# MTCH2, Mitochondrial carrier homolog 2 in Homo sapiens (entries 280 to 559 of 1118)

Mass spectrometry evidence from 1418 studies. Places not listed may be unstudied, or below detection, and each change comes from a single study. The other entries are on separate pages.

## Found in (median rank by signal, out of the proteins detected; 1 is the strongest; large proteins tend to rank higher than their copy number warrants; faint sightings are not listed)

* cerebellum  #710 of 3700 (5 studies, 300 to 820)
* 293T cells (Homo sapiens with Severe acute respiratory syndrome coronavirus 2)  #1000 of 7600 (1 study)
* prefrontal cortex  #830 of 5000 (2 studies, 540 to 1100)
* epidermal keratinocytes  #680 of 3400 (2 studies, 670 to 700)
* MDA-MB-468 cells  #880 of 5600 (5 studies, 690 to 1600)
* bladder cancer cell lines  #820 of 4900 (1 study)
* AML cells  #900 of 5800 (4 studies, 580 to 2100)
* pelvis bone marrow  #880 of 5500 (1 study)
* Calu-3 cells (Homo sapiens with Severe acute respiratory syndrome coronavirus 2)  #1000 of 7400 (4 studies, 540 to 2900)
* mobilized peripheral blood CD34+ cells  #1100 of 8300 (1 study)
* NBL-S cells  #740 of 3900 (1 study)
* PSN1 cells  #1100 of 8900 (1 study)
* brain microvascular endothelial cells  #840 of 4900 (5 studies, 730 to 1600)
* LS174T cells  #820 of 4700 (2 studies, 690 to 960)
* embryonic stem cells  #1000 of 7100 (6 studies, 770 to 3200)
* iPSC-derived cardiac cells  #990 of 6800 (1 study)
* PLB-985 cells  #930 of 5900 (1 study)
* HBEC3-KT cells  #820 of 4600 (1 study)
* H460 cells  #830 of 4800 (2 studies, 440 to 1200)
* VM-Cub-1 cells  #590 of 2400 (1 study)
* SIG-M5 cells  #920 of 5800 (1 study)
* HL-60 cells  #820 of 4600 (6 studies, 460 to 2400)
* pluripotent stem cell-derived neurons  #770 of 4100 (1 study)
* A549 cells  #960 of 6200 (31 studies, middle half 800 to 1400)
* bronchial epithelial cells  #830 of 4600 (2 studies, 730 to 930)
* KM12 cells  #910 of 5500 (2 studies, 670 to 1100)
* activated CD4+ T cells  #720 of 3400 (1 study)
* SKOV3-IP1 cells  #980 of 6300 (1 study)
* HT-1080 cells  #880 of 5000 (5 studies, 510 to 1500)
* pancreatic islets  #850 of 4700 (3 studies, 450 to 2200)
* pluripotent stem cells  #930 of 5600 (1 study)
* PC-3 cells  #900 of 5200 (9 studies, middle half 790 to 1200)
* MCF7-TR cells  #450 of 1300 (1 study)
* DU145 cells  #990 of 6200 (2 studies, 900 to 1100)
* keratinocytes  #800 of 4100 (6 studies, 420 to 1400)
* gastric tumor tissue immune cells  #510 of 1600 (1 study)
* MV4-11 cells  #1000 of 6300 (6 studies, 820 to 1400)
* skin mast cells  #680 of 2900 (1 study)
* paraganglioma  #740 of 3500 (1 study)
* hepatic progenitor cells  #740 of 3400 (1 study)
* HFF cells infected with parasites (Toxoplasma gondii with Homo sapiens)  #810 of 4000 (1 study)
* iPSC-derived cardioids  #870 of 4600 (1 study)
* HCCLM3 cells  #980 of 5800 (1 study)
* adipose tissue mast cells  #700 of 3000 (1 study)
* MCF7 cells  #840 of 4200 (34 studies, middle half 550 to 1300)
* CHLA-266 cells  #680 of 2700 (1 study)
* CD8+ T cell clones  #690 of 2800 (1 study)
* neural progenitor cells  #980 of 5700 (5 studies, 100 to 1400)
* intracellular in epithelial cells (Pseudomonas aeruginosa with Homo sapiens)  #840 of 4200 (1 study)
* RCC4 cells  #1000 of 6300 (1 study)
* myotubes  #790 of 3700 (2 studies, 440 to 1100)
* MNT-1 cells  #990 of 5800 (2 studies, 850 to 1100)
* type 1 skeletal muscle fibers  #570 of 1900 (1 study)
* type 2 skeletal muscle fibers  #570 of 1900 (1 study)
* NT2 cells  #1000 of 6100 (2 studies, 840 to 1200)
* HMC3 cells  #1200 of 8100 (2 studies, 950 to 1400)
* RS4;11 cells  #1000 of 5800 (1 study)
* A549-ACE2 cells  #990 of 5700 (3 studies, 820 to 1900)
* trophectoderm stem cells  #720 of 3000 (1 study)
* cerebral organoids  #1100 of 6800 (5 studies, 880 to 2200)
* MCF10A cells  #890 of 4500 (10 studies, middle half 710 to 1200)
* Huh7 cells (Homo sapiens with Zika virus)  #560 of 1800 (1 study)
* Panc-1 cells  #990 of 5600 (8 studies, middle half 730 to 1400)
* KM12L4a cells  #1000 of 5600 (1 study)
* VL-17A cells  #1000 of 6100 (1 study)
* A549-ACE2 cells (Homo sapiens with Severe acute respiratory syndrome coronavirus 2)  #1000 of 5700 (3 studies, 830 to 2000)
* induced regulatory T cells  #790 of 3500 (1 study)
* pancreatic cancer cells  #1100 of 6300 (3 studies, 200 to 1600)
* OECM-1 cells  #1100 of 6700 (1 study)
* urinary bladder  #910 of 4600 (1 study)
* THP-1 cells (Homo sapiens with Semliki Forest virus)  #950 of 4900 (1 study)
* K562 cells  #1100 of 6100 (21 studies, middle half 700 to 1300)
* brain organoids (Homo sapiens with Oropouche virus)  #980 of 5200 (1 study)
* SK-MEL-239 cells  #930 of 4700 (1 study)
* Caco-2 cells (Homo sapiens with Severe acute respiratory syndrome coronavirus 2)  #960 of 5100 (4 studies, 880 to 1600)
* BxPC-3 cells  #780 of 3300 (3 studies, 600 to 790)
* CD8+ T cells  #720 of 2800 (2 studies, 660 to 770)
* stem cell-derived islets  #930 of 4700 (1 study)
* intrahepatic cholangiocarcinoma cell lines  #700 of 2700 (1 study)
* HPDE cells  #690 of 2500 (1 study)
* MIA PaCa-2 cells  #980 of 5100 (13 studies, middle half 750 to 1300)
* 451Lu cells  #860 of 4000 (1 study)
* colon  #900 of 4300 (7 studies, 220 to 1100)
* Ewing sarcoma cells  #1200 of 7300 (1 study)
* ERα-CALUX cells  #940 of 4700 (1 study)
* NT2-D1 cells  #950 of 4800 (1 study)
* NB4 cells  #960 of 4900 (2 studies, 860 to 1100)
* intestinal organoid monolayers (Homo sapiens with microbial community)  #1100 of 6300 (1 study)
* kidney organoids  #900 of 4200 (1 study)
* SW1710 cells  #690 of 2500 (1 study)
* meibomian gland carcinoma cells  #850 of 3800 (1 study)
* 293T cells  #1000 of 5400 (2 studies, 970 to 1100)
* HFE cells  #570 of 1700 (1 study)
* HPNE cells  #980 of 4900 (1 study)
* ChiPS4 cells  #870 of 3900 (1 study)
* ME-1 cells  #1100 of 5800 (1 study)
* DAOY cells  #1100 of 5900 (2 studies, 960 to 1200)
* EOL-1 cells  #1100 of 5900 (1 study)
* Patu-T cells  #740 of 2800 (1 study)
* MelJuSo cells  #1000 of 5000 (2 studies, 600 to 1400)
* HEK293T cells  #1000 of 5400 (42 studies, middle half 780 to 1500)
* exocrine pancreas  #1100 of 5800 (2 studies, 1000 to 1100)
* duodenum  #550 of 1500 (1 study)
* frontal cortex  #860 of 3700 (5 studies, 540 to 4000)
* OCI-AML3 cells  #940 of 4300 (3 studies, 920 to 1100)
* neural stem cell spheroids  #740 of 2600 (1 study)
* NCI-H292 cells  #640 of 2000 (1 study)
* kidney tubulointerstitium  #1200 of 6800 (1 study)
* neural stem cells  #1300 of 8400 (2 studies, 970 to 1700)
* medulloblastoma  #1300 of 7700 (2 studies, 960 to 1600)
* granulosa cells  #910 of 4000 (4 studies, 620 to 1500)
* SK-N-SH cells (Homo sapiens with Japanese encephalitis virus)  #820 of 3200 (1 study)
* myospheres  #720 of 2500 (1 study)
* SW480 cells  #1200 of 6500 (9 studies, middle half 1100 to 1300)
* bronchial epithelial cells (Homo sapiens with Severe acute respiratory syndrome-related coronavirus)  #1100 of 5400 (1 study)
* HUVEC  #1100 of 6000 (7 studies, 440 to 2400)
* QH cells  #860 of 3500 (1 study)
* bronchial epithelial cells (Homo sapiens with Severe acute respiratory syndrome coronavirus 2)  #1100 of 5400 (1 study)
* pancreatic β-like cell spheroids  #700 of 2400 (1 study)
* DLD-1 cells  #950 of 4200 (8 studies, middle half 840 to 1200)
* BEAS-2B cells  #1000 of 5100 (2 studies, 500 to 1600)
* iPSC-derived astrocytes (Homo sapiens with JC polyomavirus)  #1300 of 7600 (1 study)
* HFF-1 cells  #1000 of 4700 (4 studies, 620 to 1400)
* Ewing sarcoma xenograft tumors (Homo sapiens with Mus musculus)  #1100 of 5600 (1 study)
* OCI-AML5 cells  #1100 of 5900 (1 study)
* OE33 cells  #1000 of 4600 (2 studies, 900 to 1100)
* SK-N-SH cells  #850 of 3300 (1 study)
* lung tumor  #1000 of 4700 (5 studies, 670 to 2400)
* white matter  #820 of 3100 (4 studies, 800 to 1800)
* LS1034 cells  #1300 of 7900 (1 study)
* THP-1 macrophages  #1000 of 4800 (9 studies, middle half 850 to 1100)
* colorectal tumor  #940 of 4000 (5 studies, 520 to 1100)
* ovarian carcinoma  #980 of 4400 (1 study)
* WM239A cells  #1300 of 7200 (1 study)
* left atrial appendage  #690 of 2200 (1 study)
* SK-BR-3 cells  #1100 of 5600 (3 studies, 330 to 2500)
* Ramos cells  #1000 of 4500 (5 studies, 630 to 2100)
* iPSC-derived midbrain progenitor cells  #1200 of 6700 (1 study)
* IMR-32 cells  #840 of 3200 (1 study)
* vertebra bone marrow  #1100 of 5400 (1 study)
* HEK293 cells  #1200 of 5900 (49 studies, middle half 830 to 1500)
* thyroid  #680 of 2100 (2 studies, 640 to 720)
* hTERT-BJ-5ta fibroblasts  #720 of 2300 (1 study)
* OMM2.5 cells  #870 of 3400 (1 study)
* CD8+ CAR-T cells  #1200 of 6400 (1 study)
* NB1 cells  #1400 of 8300 (2 studies, 1200 to 1500)
* LN-229 cells  #670 of 2000 (2 studies, 440 to 910)
* WPMY-1 cells  #840 of 3100 (1 study)
* CD34+ bone marrow cells  #970 of 4100 (1 study)
* breast tumor  #920 of 3700 (8 studies, middle half 600 to 1300)
* 3D bone model  #880 of 3300 (1 study)
* OCI-AML2 cells  #1100 of 5200 (2 studies, 990 to 1200)
* A375R cells  #1100 of 5600 (1 study)
* pericytes (Homo sapiens with Severe acute respiratory syndrome coronavirus 2)  #1200 of 6500 (1 study)
* thyroid gland  #980 of 4100 (2 studies, 910 to 1000)
* RT-112 cells  #780 of 2600 (1 study)
* HCC38 cells  #480 of 960 (1 study)
* midbrain organoids  #1000 of 4400 (2 studies, 750 to 1300)
* pancreatic stellate cells  #1000 of 4200 (1 study)
* head and neck squamous cell carcinoma tumor  #1500 of 9200 (1 study)
* pancreatic duct-like organoids  #1100 of 5200 (2 studies, 610 to 1600)
* iris  #810 of 2800 (1 study)
* SUM159PT cells  #1200 of 5600 (4 studies, 360 to 1600)
* esophagus  #900 of 3400 (5 studies, 190 to 1200)
* HCC1937 cells  #990 of 4100 (1 study)
* glioblastoma cells  #930 of 3600 (7 studies, 660 to 1500)
* low-grade serous ovarian cancer cells  #900 of 3400 (1 study)
* MM.1S cells  #1200 of 5600 (6 studies, 910 to 3700)
* LUHMES cells  #1100 of 4700 (2 studies, 720 to 1400)
* pericytes (Homo sapiens with Human immunodeficiency virus 1 with Severe acute respiratory syndrome coronavirus 2)  #1300 of 6500 (1 study)
* NCI-H1650 cells  #900 of 3300 (1 study)
* right atrium  #1100 of 5200 (2 studies, 970 to 1300)
* alveolar type 2 epithelial cells  #800 of 2600 (1 study)
* synovial membrane  #1300 of 7000 (1 study)
* SK-N-SH cells (Homo sapiens with West Nile virus)  #890 of 3200 (1 study)
* RKO cells  #1100 of 4700 (8 studies, middle half 890 to 1300)
* SD-1 cells  #1200 of 5700 (1 study)
* monocyte-derived dendritic cells  #730 of 2100 (1 study)
* skeletal muscle  #730 of 2100 (17 studies, middle half 640 to 800)
* SK-MEL-2 cells  #1300 of 6600 (1 study)
* JeKo-1 cells  #1200 of 5500 (1 study)
* H292 cells  #650 of 1700 (1 study)
* coronary artery endothelial cells  #1000 of 3900 (2 studies, 860 to 1100)
* LNCaP-abl cells  #690 of 1900 (1 study)
* iPSC-derived midbrain dopaminergic neurons  #1300 of 6800 (2 studies, 530 to 2100)
* trophectoderm-like cells  #1500 of 8600 (1 study)
* CD4+CCR6+ T cells  #1100 of 5000 (1 study)
* skull bone marrow  #1100 of 4300 (1 study)
* OPM-2 cells  #1500 of 8100 (1 study)
* brainstem organoids  #890 of 3000 (1 study)
* MDA-MB-231 cells  #1100 of 4300 (36 studies, middle half 760 to 1500)
* Capan-2 cells  #800 of 2400 (3 studies, 560 to 1300)
* anterior lens capsule  #1200 of 5500 (1 study)
* U2OS cells  #1100 of 4800 (20 studies, middle half 780 to 1700)
* breast  #1100 of 4200 (4 studies, 680 to 1600)
* SUIT-2 cells  #820 of 2500 (1 study)
* AGS cells  #1200 of 5300 (3 studies, 870 to 2300)
* cerebellar cortex  #640 of 1500 (1 study)
* SCC-25 cells  #940 of 3300 (1 study)
* UM-UC-3 cells  #1100 of 4100 (2 studies, 890 to 1200)
* podocytes  #890 of 2900 (1 study)
* Hs 578T cells  #1300 of 5800 (1 study)
* HaCaT cells  #940 of 3200 (8 studies, middle half 820 to 1100)
* lymphoblastoid cells  #1000 of 3600 (2 studies, 740 to 1300)
* astrocytes (Homo sapiens with Severe acute respiratory syndrome coronavirus 2)  #1200 of 5600 (1 study)
* H1944 cells  #860 of 2700 (1 study)
* ileum  #990 of 3500 (1 study)
* low-grade serous ovarian carcinoma cell lines  #1200 of 5500 (1 study)
* bone marrow mesenchymal stem cells  #1100 of 4000 (3 studies, 550 to 3000)
* fibroblasts  #1300 of 5700 (6 studies, 510 to 3400)
* cytotrophoblast progenitor cells  #910 of 2900 (1 study)
* sonicate fluid  #880 of 2700 (1 study)
* hCMEC/D3 cells  #1200 of 5500 (2 studies, 670 to 1800)
* HCT116 cells  #1200 of 5300 (33 studies, middle half 1000 to 1700)
* cardiac fibroblasts  #960 of 3200 (2 studies, 800 to 1100)
* iPSC-derived cortical neurons  #1300 of 5500 (2 studies, 1000 to 1500)
* tubulointerstitium  #610 of 1300 (1 study)
* ECRF24 cells  #980 of 3300 (1 study)
* umbilical vein endothelial cells  #1100 of 4100 (6 studies, 710 to 2700)
* meninges  #900 of 2800 (2 studies, 840 to 960)
* 1321N1 cells  #1800 of 11000 (1 study)
* iPSC-derived podocytes  #1000 of 3400 (1 study)
* HAP1 cells  #1400 of 7000 (12 studies, middle half 780 to 1800)
* myocardium  #920 of 2800 (1 study)
* bone marrow plasma cells  #1200 of 4900 (2 studies, 650 to 1800)
* retinal pigment epithelium  #1500 of 7100 (1 study)
* gastric tumor stroma  #680 of 1500 (1 study)
* AMO-1 cells  #1300 of 5300 (1 study)
* thymus  #960 of 3100 (1 study)
* iPS cells  #1100 of 3800 (4 studies, 890 to 1200)
* KG-1a cells  #1300 of 6000 (1 study)
* pancreatic neuroendocrine neoplasm  #1500 of 7000 (1 study)
* astrocytes (Homo sapiens with Human immunodeficiency virus 1 with Severe acute respiratory syndrome coronavirus 2)  #1300 of 5600 (1 study)
* skin fibroblasts  #1100 of 4100 (9 studies, middle half 900 to 1800)
* skeletal muscle fibers  #780 of 2000 (7 studies, 580 to 930)
* dermal fibroblasts  #1300 of 5700 (9 studies, middle half 850 to 1500)
* AsPC-1 cells  #1100 of 4000 (3 studies, 450 to 1500)
* N/TERT keratinocytes  #1200 of 4700 (1 study)
* T-ALL cells  #1500 of 7500 (1 study)
* glomerulus  #950 of 2900 (2 studies, 870 to 1000)
* Jurkat cells  #1400 of 6500 (14 studies, middle half 1200 to 1900)
* LP-1 cells  #1600 of 8100 (1 study)
* BT-20 cells  #1400 of 6000 (2 studies, 880 to 1900)
* HEL92.1.7 cells  #1300 of 5800 (1 study)
* MOLM-13 cells  #1200 of 4800 (4 studies, 580 to 1500)
* stem cell-derived cardiomyocyte aggregates  #1100 of 4000 (1 study)
* cortical plate  #900 of 2600 (1 study)
* melanoma  #1500 of 7300 (3 studies, 1000 to 3900)
* 786-O cells  #650 of 1400 (2 studies, 240 to 1100)
* Flp-In T-REx 293 cells  #1600 of 8300 (1 study)
* RPE1 cells  #1100 of 3800 (4 studies, 1000 to 1600)
* AC16 cells  #1400 of 6500 (2 studies, 1300 to 1600)
* THP-1 cells  #1200 of 4400 (18 studies, middle half 740 to 1400)
* retina  #1100 of 4100 (2 studies, 980 to 1300)
* SW48 cells  #1000 of 3400 (1 study)
* gingival epithelial cells  #600 of 1100 (1 study)
* exocrine pancreas parenchyma  #890 of 2500 (1 study)
* T24 cells  #1400 of 5700 (3 studies, 680 to 1700)
* nasal epithelium ALI culture  #1200 of 4300 (1 study)
* PL-21 cells  #1400 of 5700 (1 study)
* BT12 cells  #870 of 2400 (1 study)
* Huh7 cells (Homo sapiens with MERS coronavirus)  #1500 of 6900 (1 study)
* SF188 cells  #950 of 2800 (1 study)
* MCF7 and T47D cells  #1600 of 7400 (1 study)
* H1688 cells  #840 of 2200 (1 study)
* UMRC-2 cells  #890 of 2400 (1 study)
* bone marrow stromal cells  #970 of 2800 (2 studies, 880 to 1000)
* placental villi (Homo sapiens with Zika virus)  #1000 of 3200 (1 study)
* regulatory T cells  #1000 of 3100 (1 study)
* pelvis  #1400 of 5400 (1 study)
* Ishikawa cells  #1300 of 5400 (2 studies, 800 to 1900)
* A-498 cells  #1300 of 5300 (2 studies, 1100 to 1600)
* RPMI-8226 cells  #1300 of 4900 (3 studies, 950 to 1800)
* teratoma  #1100 of 3400 (1 study)
* neuroepithelial stem cells  #1100 of 3200 (1 study)
* frontal lobe  #1000 of 3000 (1 study)
* T cells  #1200 of 3900 (6 studies, 1000 to 1600)
* A549 cells (Homo sapiens with Human adenovirus C serotype 5)  #1400 of 5600 (1 study)
* T-REx-293 cells  #1600 of 7100 (2 studies, 1400 to 1700)
* naive T cells  #1400 of 5400 (1 study)